PLPP3 (Phospholipid phosphatase 3), Macaca fascicularis

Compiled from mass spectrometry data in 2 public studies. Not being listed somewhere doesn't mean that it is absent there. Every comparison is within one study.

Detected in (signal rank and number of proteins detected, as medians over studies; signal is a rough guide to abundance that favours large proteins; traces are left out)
  cerebral cortex	#1900 of 5300 (1 study)
  spinal cord	#2000 of 5200 (1 study)

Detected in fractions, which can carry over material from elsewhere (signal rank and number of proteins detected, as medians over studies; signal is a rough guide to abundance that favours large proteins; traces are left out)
  cerebral cortex, synaptosomes	#730 of 7900 (1 study)